**Danio rerio amy2a, Alpha-amylase [Q6P5J0]**

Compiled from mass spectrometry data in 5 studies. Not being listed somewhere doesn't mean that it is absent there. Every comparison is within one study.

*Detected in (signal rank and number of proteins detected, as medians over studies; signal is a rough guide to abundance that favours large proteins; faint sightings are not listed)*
gastrointestinal tract	rank 3 of 1700 (1 study)
testis	rank 83 of 1100 (1 study)
sperm	rank 280 of 4700 (1 study)
liver	rank 140 of 700 (1 study)
gut	rank 190 of 480 (1 study)

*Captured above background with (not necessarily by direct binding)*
AHA-labeled (4 mM, 48 h) vs unlabeled control [BONCAT (DBCO-agarose click) pull-downs from whole zebrafish larvae]: 30× (n=3)
AHA-labeled (12 h, day) vs unlabeled control [BONCAT (DBCO-agarose click) pull-downs from whole zebrafish larvae]: 23× (n=3)
AHA-labeled (12 h, night) vs unlabeled control [BONCAT (DBCO-agarose click) pull-downs from whole zebrafish larvae]: 27× (n=3)